# Hydroxyacylglutathione hydrolase, cytoplasmic isozyme (GLO2), Saccharomyces cerevisiae

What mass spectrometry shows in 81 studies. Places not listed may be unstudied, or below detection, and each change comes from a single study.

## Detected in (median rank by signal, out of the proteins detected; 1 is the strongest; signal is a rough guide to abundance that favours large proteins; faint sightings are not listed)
- cultured cells	rank 930 of 3200 (75 studies, middle half 750 to 1200)
- colonies	rank 940 of 2500 (1 study)

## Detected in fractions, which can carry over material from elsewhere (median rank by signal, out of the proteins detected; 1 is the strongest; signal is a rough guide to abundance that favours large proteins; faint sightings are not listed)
- cultured cells, soluble fraction	rank 670 of 2700 (2 studies, 560 to 770)

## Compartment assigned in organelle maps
- cytosol	yeast cells

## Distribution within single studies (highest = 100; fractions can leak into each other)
- fractions of cultured cells: 30 kDa filter retentate 100, 50 kDa filter retentate 54, 100 kDa filter retentate 18
- fractions of cultured cells: cytosol 100, 3,000 g pellet 17, 12,000 g pellet 15, 24,000 g pellet 14, down to 1,000 g pellet 11

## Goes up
- Saccharomyces cerevisiae cells; 42 °C for 60 min vs 25 °C, Hsf1-depleted Msn2/4-deleted cells: 1.6-fold (n=3)
- Saccharomyces cerevisiae cells grown on synthetic minimal glucose medium for 24 h; PMR1 deletion vs wild type: 1.4-fold (n=3)
- clarified lysate of Saccharomyces cerevisiae BY4742 cells from log-phase culture; desiccated and rehydrated soluble fraction vs total lysate: 2.9-fold (n=3)
- haploid Saccharomyces cerevisiae cells grown in SCD medium; prior heat shock vs no heat shock, 1 h glucose starvation: 2.5-fold (n=4)

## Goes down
- Saccharomyces cerevisiae chemostat cultures at dilution rate 0.2 per hour; nitrogen limitation (C/N 50) vs carbon limitation: 2.9-fold (n=2)
- Saccharomyces cerevisiae chemostat cultures at dilution rate 0.2 per hour; nitrogen limitation (C/N 115) vs carbon limitation: 2.7-fold (n=2)
- diploid wine yeast Saccharomyces cerevisiae cultures grown in the glycerol evolution medium (glycerol, phenylalanine, threonine); glycerol-evolved clones vs parental strain, grown in the glycerol evolution medium: 2-fold (n=3)

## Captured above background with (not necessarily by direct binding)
- anti-ALFA pull-downs from Saccharomyces cerevisiae cells; ALFA-tagged Lcb1 pull-down vs untagged control pull-down: 2.2-fold (n=3)